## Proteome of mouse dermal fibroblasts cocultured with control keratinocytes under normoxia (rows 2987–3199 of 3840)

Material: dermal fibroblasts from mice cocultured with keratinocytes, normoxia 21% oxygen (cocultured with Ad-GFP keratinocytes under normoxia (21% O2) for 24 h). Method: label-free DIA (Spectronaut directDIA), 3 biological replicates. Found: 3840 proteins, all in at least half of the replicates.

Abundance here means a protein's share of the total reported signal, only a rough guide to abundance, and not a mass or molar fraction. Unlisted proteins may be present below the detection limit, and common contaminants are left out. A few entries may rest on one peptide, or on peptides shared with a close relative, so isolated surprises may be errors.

2987. Gstt3 Glutathione S-transferase theta-3 [Q99L20] | 20 ppm
2988. Slc38a10 Solute carrier family 38 member 10 [Q5I012] | 20 ppm
2989. Timm17b Mitochondrial import inner membrane translocase subunit Tim17-B [Q9Z0V7] | 20 ppm
2990. Ube4a Ubiquitin conjugation factor E4 A [E9Q735] | 20 ppm
2991. Dpp4 Dipeptidyl peptidase 4 [P28843] | 20 ppm
2992. Ppp2r5e Serine/threonine-protein phosphatase 2A 56 kDa regulatory subunit epsilon isoform [Q61151] | 20 ppm
2993. Nfatc4 Nuclear factor of activated T-cells, cytoplasmic 4 [Q8K120] | 20 ppm
2994. Pdhx Pyruvate dehydrogenase protein X component, mitochondrial [Q8BKZ9] | 20 ppm
2995. Agpat4 1-acyl-sn-glycerol-3-phosphate acyltransferase delta [Q8K4X7] | 20 ppm
2996. Alpl Alkaline phosphatase, tissue-nonspecific isozyme [P09242] | 20 ppm
2997. Specc1 Cytospin-B [Q5SXY1] | 20 ppm
2998. Elp2 Elongator complex protein 2 [Q91WG4] | 20 ppm
2999. Mov10 Putative helicase MOV-10 [P23249] | 20 ppm
3000. H2ac4/H2ac6/H2ac7/… Histone H2A type 1-B [C0HKE1] | 20 ppm
3001. Trir Telomerase RNA component interacting RNase [Q9D735] | 20 ppm
3002. Tmem160 Transmembrane protein 160 [Q9D938] | 20 ppm
3003. Hdac6 Protein deacetylase HDAC6 [Q9Z2V5] | 20 ppm
3004. Atad1 Outer mitochondrial transmembrane helix translocase [Q9D5T0] | 20 ppm
3005. Sptlc2 Serine palmitoyltransferase 2 [P97363] | 20 ppm
3006. Adnp Activity-dependent neuroprotector homeobox protein [Q9Z103] | 20 ppm
3007. Zc3h4 Zinc finger CCCH domain-containing protein 4 [Q6ZPZ3] | 20 ppm
3008. Pcyt2 Ethanolamine-phosphate cytidylyltransferase [Q922E4] | 20 ppm
3009. Odr4 Protein odr-4 homolog [Q4PJX1] | 20 ppm
3010. Ddx42 ATP-dependent RNA helicase DDX42 [Q810A7] | 20 ppm
3011. Aida Axin interactor, dorsalization-associated protein [Q8C4Q6] | 20 ppm
3012. Psmb10 Proteasome subunit beta type-10 [O35955] | 20 ppm
3013. Ppp1r9b Neurabin-2 [Q6R891] | 20 ppm
3014. Mrpl46 Large ribosomal subunit protein mL46 [Q9EQI8] | 19 ppm
3015. Bag5 BAG family molecular chaperone regulator 5 [Q8CI32] | 19 ppm
3016. Sfr1 Swi5-dependent recombination DNA repair protein 1 homolog [Q8BP27] | 19 ppm
3017. Cpsf3 Cleavage and polyadenylation specificity factor subunit 3 [Q9QXK7] | 19 ppm
3018. Arhgef25 Rho guanine nucleotide exchange factor 25 [Q9CWR0] | 19 ppm
3019. Nop16 Nucleolar protein 16 [Q9CPT5] | 19 ppm
3020. Nit1 Deaminated glutathione amidase [Q8VDK1] | 19 ppm
3021. Ppp3cb Serine/threonine-protein phosphatase 2B catalytic subunit beta isoform [P48453] | 19 ppm
3022. Itfg1 T-cell immunomodulatory protein [Q99KW9] | 19 ppm
3023. Tmem147 BOS complex subunit TMEM147 [Q9CQG6] | 19 ppm
3024. Ube2f NEDD8-conjugating enzyme UBE2F [Q9CY34] | 19 ppm
3025. Mtmr3 Phosphatidylinositol-3,5-bisphosphate 3-phosphatase MTMR3 [Q8K296] | 19 ppm
3026. Cdc42ep3 Cdc42 effector protein 3 [Q9CQC5] | 19 ppm
3027. Polr2b DNA-directed RNA polymerase II subunit RPB2 [Q8CFI7] | 19 ppm
3028. Os9 Protein OS-9 [Q8K2C7] | 19 ppm
3029. Lmbrd1 Lysosomal cobalamin transport escort protein LMBD1 [Q8K0B2] | 19 ppm
3030. Abitram Protein Abitram [Q80ZQ9] | 19 ppm
3031. Mrps9 Small ribosomal subunit protein uS9m [Q9D7N3] | 19 ppm
3032. Vps35l VPS35 endosomal protein-sorting factor-like [Q8BWQ6] | 19 ppm
3033. mt-Co3 Cytochrome c oxidase subunit 3 [P00416] | 19 ppm
3034. Wdr82 WD repeat-containing protein 82 [Q8BFQ4] | 19 ppm
3035. Naa10 N-alpha-acetyltransferase 10 [Q9QY36] | 19 ppm
3036. Pds5a Sister chromatid cohesion protein PDS5 homolog A [Q6A026] | 19 ppm
3037. Xkr5 XK-related protein 5 [Q5GH66] | 19 ppm
3038. Atrx Transcriptional regulator ATRX [Q61687] | 19 ppm
3039. Slirp SRA stem-loop-interacting RNA-binding protein, mitochondrial [Q9D8T7] | 19 ppm
3040. Gorasp1 Golgi reassembly-stacking protein 1 [Q91X51] | 19 ppm
3041. Triobp TRIO and F-actin-binding protein [Q99KW3] | 19 ppm
3042. Scfd2 Sec1 family domain-containing protein 2 [Q8BTY8] | 19 ppm
3043. Ube2g2 Ubiquitin-conjugating enzyme E2 G2 [P60605] | 19 ppm
3044. Tmem115 Transmembrane protein 115 [Q9WUH1] | 19 ppm
3045. Pip5k1c Phosphatidylinositol 4-phosphate 5-kinase type-1 gamma [O70161] | 19 ppm
3046. Tmem30a Cell cycle control protein 50A [Q8VEK0] | 19 ppm
3047. Srek1 Splicing regulatory glutamine/lysine-rich protein 1 [Q8BZX4] | 19 ppm
3048. Prune1 Exopolyphosphatase PRUNE1 [Q8BIW1] | 19 ppm
3049. Stat2 Signal transducer and activator of transcription 2 [Q9WVL2] | 19 ppm
3050. Cog7 Conserved oligomeric Golgi complex subunit 7 [Q3UM29] | 19 ppm
3051. Pml Protein PML [Q60953] | 19 ppm
3052. Atxn2 Ataxin-2 [O70305] | 19 ppm
3053. Cdc42ep1 Cdc42 effector protein 1 [Q91W92] | 19 ppm
3054. Mrpl37 Large ribosomal subunit protein mL37 [Q921S7] | 19 ppm
3055. Gas6 Growth arrest-specific protein 6 [Q61592] | 19 ppm
3056. Cd151 CD151 antigen [O35566] | 19 ppm
3057. Gtf2e1 General transcription factor IIE subunit 1 [Q9D0D5] | 19 ppm
3058. Itgb4 Integrin beta-4 [A2A863] | 19 ppm
3059. Il3ra Interleukin-3 receptor subunit alpha [P26952] | 19 ppm
3060. Tbl1x F-box-like/WD repeat-containing protein TBL1X [Q9QXE7] | 19 ppm
3061. Bst2 Bone marrow stromal antigen 2 [Q8R2Q8] | 19 ppm
3062. Prp4k Serine/threonine-protein kinase PRP4 homolog [Q61136] | 19 ppm
3063. Prkd2 Serine/threonine-protein kinase D2 [Q8BZ03] | 18 ppm
3064. Eif4e2 Eukaryotic translation initiation factor 4E type 2 [Q8BMB3] | 18 ppm
3065. Tnfrsf26 Tumor necrosis factor receptor superfamily member 26 [P83626] | 18 ppm
3066. Nfic Nuclear factor 1 C-type [P70255] | 18 ppm
3067. Akt2 RAC-beta serine/threonine-protein kinase [Q60823] | 18 ppm
3068. Washc2 WASH complex subunit 2 [Q6PGL7] | 18 ppm
3069. Nup188 Nucleoporin NUP188 [Q6ZQH8] | 18 ppm
3070. Galk2 N-acetylgalactosamine kinase [Q68FH4] | 18 ppm
3071. Ddi2 Protein DDI1 homolog 2 [A2ADY9] | 18 ppm
3072. Commd1 COMM domain-containing protein 1 [Q8K4M5] | 18 ppm
3073. Pea15 Astrocytic phosphoprotein PEA-15 [Q62048] | 18 ppm
3074. Rabggta Geranylgeranyl transferase type-2 subunit alpha [Q9JHK4] | 18 ppm
3075. Alg1 Chitobiosyldiphosphodolichol beta-mannosyltransferase [Q921Q3] | 18 ppm
3076. Strn Striatin [O55106] | 18 ppm
3077. Rnd3 Rho-related GTP-binding protein RhoE [P61588] | 18 ppm
3078. Lyar Cell growth-regulating nucleolar protein [Q08288] | 18 ppm
3079. Glyr1 Cytokine-like nuclear factor N-PAC [Q922P9] | 18 ppm
3080. Add3 Gamma-adducin [Q9QYB5] | 18 ppm
3081. Rap2a Ras-related protein Rap-2a [Q80ZJ1] | 18 ppm
3082. Cdc42bpa Serine/threonine-protein kinase MRCK alpha [Q3UU96] | 18 ppm
3083. Stxbp3 Syntaxin-binding protein 3 [Q60770] | 18 ppm
3084. Paox Peroxisomal N(1)-acetyl-spermine/spermidine oxidase [Q8C0L6] | 18 ppm
3085. Cdk2 Cyclin-dependent kinase 2 [P97377] | 18 ppm
3086. Cab39l Calcium-binding protein 39-like [Q9DB16] | 18 ppm
3087. Pnkd Probable thioesterase PNKD [Q69ZP3] | 18 ppm
3088. Pxdn Peroxidasin homolog [Q3UQ28] | 18 ppm
3089. Top2a DNA topoisomerase 2-alpha [Q01320] | 18 ppm
3090. Cpne2 Copine-2 [P59108] | 18 ppm
3091. Rab32 Ras-related protein Rab-32 [Q9CZE3] | 18 ppm
3092. Gfpt2 Glutamine--fructose-6-phosphate aminotransferase [isomerizing] 2 [Q9Z2Z9] | 18 ppm
3093. Slc43a3 Equilibrative nucleobase transporter 1 [A2AVZ9] | 18 ppm
3094. Col18a1 Collagen alpha-1(XVIII) chain [P39061] | 18 ppm
3095. Mcrip1 Mapk-regulated corepressor-interacting protein 1 [Q3UGS4] | 18 ppm
3096. Grb10 Growth factor receptor-bound protein 10 [Q60760] | 18 ppm
3097. Med30 Mediator of RNA polymerase II transcription subunit 30 [Q9CQI9] | 18 ppm
3098. Papss1 Bifunctional 3'-phosphoadenosine 5'-phosphosulfate synthase 1 [Q60967] | 18 ppm
3099. Mrps7 Small ribosomal subunit protein uS7m [Q80X85] | 18 ppm
3100. Tmlhe Trimethyllysine dioxygenase, mitochondrial [Q91ZE0] | 18 ppm
3101. Gas1 Growth arrest-specific protein 1 [Q01721] | 18 ppm
3102. Nt5c2 Cytosolic purine 5'-nucleotidase [Q3V1L4] | 18 ppm
3103. Tdp1 Tyrosyl-DNA phosphodiesterase 1 [Q8BJ37] | 18 ppm
3104. Deptor DEP domain-containing mTOR-interacting protein [Q570Y9] | 18 ppm
3105. Clcc1 Chloride channel CLIC-like protein 1 [Q99LI2] | 18 ppm
3106. Csf1 Macrophage colony-stimulating factor 1 [P07141] | 18 ppm
3107. Ranbp10 Ran-binding protein 10 [Q6VN19] | 18 ppm
3108. Krt18 Keratin, type I cytoskeletal 18 [P05784] | 18 ppm, detected in 2 of 3
3109. Clp1 Polyribonucleotide 5'-hydroxyl-kinase Clp1 [Q99LI9] | 18 ppm
3110. Phf6 PHD finger protein 6 [Q9D4J7] | 18 ppm
3111. Lvrn Aminopeptidase Q [Q2KHK3] | 18 ppm
3112. Gtf2f1 General transcription factor IIF subunit 1 [Q3THK3] | 18 ppm
3113. Samd4a Protein Smaug homolog 1 [Q8CBY1] | 18 ppm
3114. Cttnbp2nl CTTNBP2 N-terminal-like protein [Q99LJ0] | 18 ppm
3115. Rtn2 Reticulon-2 [O70622] | 18 ppm
3116. Stam Signal transducing adapter molecule 1 [P70297] | 18 ppm
3117. Nubp1 Cytosolic Fe-S cluster assembly factor NUBP1 [Q9R060] | 18 ppm
3118. Epn1 Epsin-1 [Q80VP1] | 18 ppm
3119. Bola2 BolA-like protein 2 [Q8BGS2] | 18 ppm
3120. Notch2 Neurogenic locus notch homolog protein 2 [O35516] | 18 ppm
3121. Ddx54 ATP-dependent RNA helicase DDX54 [Q8K4L0] | 18 ppm
3122. Sart1 U4/U6.U5 tri-snRNP-associated protein 1 [Q9Z315] | 18 ppm
3123. Wdr33 pre-mRNA 3' end processing protein WDR33 [Q8K4P0] | 18 ppm
3124. Araf/Braf/Raf1 Serine/threonine-protein kinase A-Raf [P04627] | 18 ppm
3125. Wdr26 WD repeat-containing protein 26 [Q8C6G8] | 18 ppm
3126. Pom121 Nuclear envelope pore membrane protein POM 121 [Q8K3Z9] | 17 ppm
3127. Cirbp Cold-inducible RNA-binding protein [P60824] | 17 ppm
3128. Kif13a Kinesin-like protein KIF13A [Q9EQW7] | 17 ppm
3129. Smpd2 Sphingomyelin phosphodiesterase 2 [O70572] | 17 ppm
3130. Cnot2 CCR4-NOT transcription complex subunit 2 [Q8C5L3] | 17 ppm
3131. Vps28 Vacuolar protein sorting-associated protein 28 homolog [Q9D1C8] | 17 ppm
3132. Pex5 Peroxisomal targeting signal 1 receptor [O09012] | 17 ppm
3133. Lman2l VIP36-like protein [P59481] | 17 ppm
3134. Rock1 Rho-associated protein kinase 1 [P70335] | 17 ppm
3135. Mccc1 Methylcrotonoyl-CoA carboxylase subunit alpha, mitochondrial [Q99MR8] | 17 ppm
3136. Ankrd13a Ankyrin repeat domain-containing protein 13A [Q80UP5] | 17 ppm
3137. Mcmbp Mini-chromosome maintenance complex-binding protein [Q8R3C0] | 17 ppm
3138. Bsdc1 BSD domain-containing protein 1 [Q80Y55] | 17 ppm
3139. Nudcd1 NudC domain-containing protein 1 [Q6PIP5] | 17 ppm
3140. Mgll Monoglyceride lipase [O35678] | 17 ppm
3141. Atg5 Autophagy protein 5 [Q99J83] | 17 ppm
3142. Pnpt1 Polyribonucleotide nucleotidyltransferase 1, mitochondrial [Q8K1R3] | 17 ppm
3143. Cbr4 3-oxoacyl-[acyl-carrier-protein] reductase [Q91VT4] | 17 ppm
3144. Rpl7l1 Large ribosomal subunit protein uL30-like 1 [Q9D8M4] | 17 ppm
3145. Acsl5 Long-chain-fatty-acid--CoA ligase 5 [Q8JZR0] | 17 ppm
3146. Cd40 Tumor necrosis factor receptor superfamily member 5 [P27512] | 17 ppm
3147. Pbrm1 Protein polybromo-1 [Q8BSQ9] | 17 ppm
3148. Plxna1 Plexin-A1 [P70206] | 17 ppm
3149. Arhgef10 Rho guanine nucleotide exchange factor 10 [Q8C033] | 17 ppm
3150. Trim16 Tripartite motif-containing protein 16 [Q99PP9] | 17 ppm
3151. Cog1 Conserved oligomeric Golgi complex subunit 1 [Q9Z160] | 17 ppm
3152. Dpp9 Dipeptidyl peptidase 9 [Q8BVG4] | 17 ppm
3153. B3glct Beta-1,3-glucosyltransferase [Q8BHT6] | 17 ppm
3154. Kif26b Kinesin-like protein KIF26B [Q7TNC6] | 17 ppm
3155. Rusf1 RUS family member 1 [Q91W34] | 17 ppm
3156. Bckdhb 2-oxoisovalerate dehydrogenase subunit beta, mitochondrial [Q6P3A8] | 17 ppm
3157. Jtb Protein JTB [O88824] | 17 ppm
3158. Hectd3 E3 ubiquitin-protein ligase HECTD3 [Q3U487] | 17 ppm
3159. Znf638 Zinc finger protein 638 [Q61464] | 17 ppm
3160. Slc35b1 Solute carrier family 35 member B1 [P97858] | 17 ppm
3161. Myo6 Unconventional myosin-VI [Q64331] | 17 ppm
3162. Samd4b Protein Smaug homolog 2 [Q80XS6] | 17 ppm
3163. Tmem254 Transmembrane protein 254 [P0DN89] | 17 ppm
3164. Dst Dystonin [Q91ZU6] | 17 ppm
3165. Smpd4 Sphingomyelin phosphodiesterase 4 [Q6ZPR5] | 17 ppm
3166. Spats2 Spermatogenesis-associated serine-rich protein 2 [Q8K1N4] | 17 ppm
3167. Slc25a22 Mitochondrial glutamate carrier 1 [Q9D6M3] | 17 ppm
3168. Svep1 Sushi, von Willebrand factor type A, EGF and pentraxin domain-containing protein 1 [A2AVA0] | 17 ppm
3169. Ppp1r12c Protein phosphatase 1 regulatory subunit 12C [Q3UMT1] | 16 ppm
3170. H2-Ab1 H-2 class II histocompatibility antigen, A-D beta chain [P01921] | 16 ppm
3171. Wdr11 WD repeat-containing protein 11 [Q8K1X1] | 16 ppm
3172. Eri3 ERI1 exoribonuclease 3 [Q8C460] | 16 ppm
3173. Fkbp14 Peptidyl-prolyl cis-trans isomerase FKBP14 [P59024] | 16 ppm
3174. Snx33 Sorting nexin-33 [Q4VAA7] | 16 ppm
3175. Relch RAB11-binding protein RELCH [Q148V7] | 16 ppm
3176. Fbxo30 F-box only protein 30 [Q8BJL1] | 16 ppm
3177. Mrpl21 Large ribosomal subunit protein bL21m [Q9D1N9] | 16 ppm
3178. Ascc3 Activating signal cointegrator 1 complex subunit 3 [E9PZJ8] | 16 ppm
3179. Utp4 U3 small nucleolar RNA-associated protein 4 homolog [Q8R2N2] | 16 ppm
3180. Atp7a Copper-transporting ATPase 1 [Q64430] | 16 ppm
3181. Tsr1 Pre-rRNA-processing protein TSR1 homolog [Q5SWD9] | 16 ppm
3182. Armcx3 Armadillo repeat-containing X-linked protein 3 [Q8BHS6] | 16 ppm
3183. Pdp1 [Pyruvate dehydrogenase [acetyl-transferring]]-phosphatase 1, mitochondrial [Q3UV70] | 16 ppm
3184. Mff Mitochondrial fission factor [Q6PCP5] | 16 ppm
3185. Sin3a Paired amphipathic helix protein Sin3a [Q60520] | 16 ppm
3186. Pi4k2a Phosphatidylinositol 4-kinase type 2-alpha [Q2TBE6] | 16 ppm
3187. Hmbs Porphobilinogen deaminase [P22907] | 16 ppm
3188. Cdc73 Parafibromin [Q8JZM7] | 16 ppm
3189. Med23 Mediator of RNA polymerase II transcription subunit 23 [Q80YQ2] | 16 ppm
3190. Wipi2 WD repeat domain phosphoinositide-interacting protein 2 [Q80W47] | 16 ppm
3191. Cav2 Caveolin-2 [Q9WVC3] | 16 ppm
3192. Stk3 Serine/threonine-protein kinase 3 [Q9JI10] | 16 ppm
3193. Zc3h14 Zinc finger CCCH domain-containing protein 14 [Q8BJ05] | 16 ppm
3194. Fbxl20 F-box/LRR-repeat protein 20 [Q9CZV8] | 16 ppm
3195. Stat5b Signal transducer and activator of transcription 5B [P42232] | 16 ppm
3196. Dennd4c DENN domain-containing protein 4C [A6H8H2] | 16 ppm
3197. Fgd3 FYVE, RhoGEF and PH domain-containing protein 3 [O88842] | 16 ppm
3198. Ugt1a7 UDP-glucuronosyltransferase 1A7 [Q6ZQM8] | 16 ppm
3199. Scly Selenocysteine lyase [Q9JLI6] | 16 ppm